== stt-3 (Dolichyl-diphosphooligosaccharide--protein glycosyltransferase subunit stt-3) in Caenorhabditis elegans [P46975] ==

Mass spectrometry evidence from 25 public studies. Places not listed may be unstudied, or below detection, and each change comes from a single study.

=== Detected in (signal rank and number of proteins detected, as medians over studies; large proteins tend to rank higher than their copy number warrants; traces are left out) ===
- gravid adult | #590 of 3400 (1 study)
- L4 larva | #640 of 3800 (2 studies, 460 to 820)
- larva | #670 of 3300 (1 study)
- intestine | #590 of 2100 (1 study)
- young adult | #970 of 5200 (2 studies, 720 to 1200)
- whole body | #1100 of 5200 (6 studies, 600 to 1300)
- whole animal | #1100 of 5000 (3 studies, 1000 to 2300)
- whole organism | #1200 of 4500 (5 studies, 810 to 1400)
- gonad | #930 of 2500 (1 study)
- dauer larva | #1100 of 3100 (1 study)
- adult worm | #940 of 2100 (1 study)

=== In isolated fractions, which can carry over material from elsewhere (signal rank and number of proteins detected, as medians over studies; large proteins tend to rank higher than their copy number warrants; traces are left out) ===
- L4 larva, mitochondria | #150 of 5900 (1 study)
- whole-animal lysate, insoluble fraction | #720 of 2700 (1 study)
- whole animal, insoluble fraction | #1100 of 3900 (1 study)

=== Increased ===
- L3 larvae (exiting dauer) vs dauer larvae — whole daf-2(e1370) mutant Caenorhabditis elegans larvae — 2.6× (n=3)

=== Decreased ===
- added Sip1 vs no added chaperone — soluble fraction of lysate from non-synchronized hsp-17 deletion Caenorhabditis elegans heated at 37 °C — 1.8× (n=4)
- added Sip1 vs no added chaperone — insoluble fraction of lysate from non-synchronized hsp-17 deletion Caenorhabditis elegans heated at 37 °C — 3.1× (n=4)

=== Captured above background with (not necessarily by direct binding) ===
- anti-Lys48-linked polyubiquitin IP vs anti-FLAG control IP — immunoprecipitates from wild-type Caenorhabditis elegans at day 5 of adulthood — quantified only in K48 polyUb IP (n=3)
- SUTU-7::TurboID pull-down vs rab-3 promoter TurboID control pull-down — streptavidin pull-downs from whole-worm lysates of Caenorhabditis elegans — 29× (n=3)
- SUTU-7::TurboID pull-down vs SEC-61.B TurboID control — streptavidin pull-downs of biotinylated proteins from whole L4/young adult Caenorhabditis elegans MP3 strain — 5.9× (n=3)
- SUTU-7::TurboID pull-down in maco-1 mutant vs SEC-61.B TurboID control — streptavidin pull-downs of biotinylated proteins from whole L4/young adult Caenorhabditis elegans MP3 strain — 6.9× (n=3)

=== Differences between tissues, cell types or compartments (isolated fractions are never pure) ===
- gonad vs intestine, single-worm tissue — Caenorhabditis elegans — 2.6× lower (n=6)
- gonad vs intestine, tissue pooled from five worms — Caenorhabditis elegans — 2.9× lower (n=4)
- gonad vs intestine — Caenorhabditis elegans — 3.6× lower (n=3)